# Lysine acetylation in human SGBS cells given rosiglitazone in the presence of the PPARγ antagonist GW9662

Rosiglitazone is a potent thiazolidinedione agonist of PPARγ, and GW9662 is a selective antagonist of the same receptor. SGBS preadipocytes were pretreated with GW9662 and then differentiated for 12 days with or without rosiglitazone. The comparison shows how much of the agonist's effect survives partial receptor blockade. Acetyl-lysine sites were enriched by immunoaffinity and normalized to their parent protein.

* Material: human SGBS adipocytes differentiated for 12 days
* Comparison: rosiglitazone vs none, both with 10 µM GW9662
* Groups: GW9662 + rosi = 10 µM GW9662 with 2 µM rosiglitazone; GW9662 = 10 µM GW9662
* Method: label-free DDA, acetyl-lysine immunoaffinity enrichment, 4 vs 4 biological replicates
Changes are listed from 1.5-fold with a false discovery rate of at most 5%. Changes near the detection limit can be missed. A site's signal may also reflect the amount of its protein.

Of 837 acetylation sites compared, 18 were higher and 3 lower in “GW9662 + rosi” than in “GW9662”.

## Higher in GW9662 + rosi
* ALDH1L1_K229 K229 – Cytosolic 10-formyltetrahydrofolate dehydrogenase | 10x, 4/4 agree
* FABP5_K72 K72 – Fatty acid-binding protein 5 | 9.9x, 4/4 agree
* FASN_K1116 K1116 – Fatty acid synthase | 9.8x, 3/3 agree
* GPD1_K62 K62 – Glycerol-3-phosphate dehydrogenase | 8.2x, 3/3 agree
* HSDL2_K87 K87 – Hydroxysteroid dehydrogenase-like protein 2 | 7.2x, 3/3 agree
* ALDH1L1_K35 K35 – Cytosolic 10-formyltetrahydrofolate dehydrogenase | 5.4x, 4/4 agree
* FABP4_K113 K113 – Fatty acid-binding protein, adipocyte | 4.3x, 4/4 agree
* DBI_K17 K17 – Acyl-CoA-binding protein | 4.1x, 4/4 agree
* ACLY_K64 K64 – ATP-citrate synthase | 3.7x, 4/4 agree
* FDPS_K123 K123 – Farnesyl pyrophosphate synthase | 3.7x, 4/4 agree
* SNX1_K237 K237 – Sorting nexin-1 | 3.6x, 3/3 agree
* FABP5_K61 K61 – Fatty acid-binding protein 5 | 2.7x, 4/4 agree
* FABP4_K121 K121 – Fatty acid-binding protein, adipocyte | 2.7x, 4/4 agree
* ACSS2_K222 K222 – Acetyl-coenzyme A synthetase, cytoplasmic | 2.3x, 4/4 agree
* FASN_K786 K786 – Fatty acid synthase | 2.2x, 4/4 agree
* AKR1C2_K247 K247 – Aldo-keto reductase family 1 member C2 | 2.2x, 4/4 agree
* ACLY_K554 K554 – ATP-citrate synthase | 1.9x, 4/4 agree
* DBI_K55 K55 – Acyl-CoA-binding protein | 1.8x, 4/4 agree

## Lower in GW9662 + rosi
* FBN1_K54 K54 – Fibrillin-1 | 17x, 2/2 agree
* ACOT11_K396 K396 – Acyl-coenzyme A thioesterase 11 | 4.6x, 4/4 agree
* ATP5F1B_K259 K259 – ATP synthase subunit beta, mitochondrial | 3.6x, 4/4 agree

The sites that rose are concentrated on lipogenic and lipid-handling proteins: fatty acid synthase, ATP-citrate synthase, cytoplasmic acetyl-CoA synthetase, glycerol-3-phosphate dehydrogenase, acyl-CoA-binding protein, and FABP4 and FABP5. This suggests a partial PPARγ response that GW9662 did not fully block. Fibrillin-1 K54 acetylation fell about 16-fold.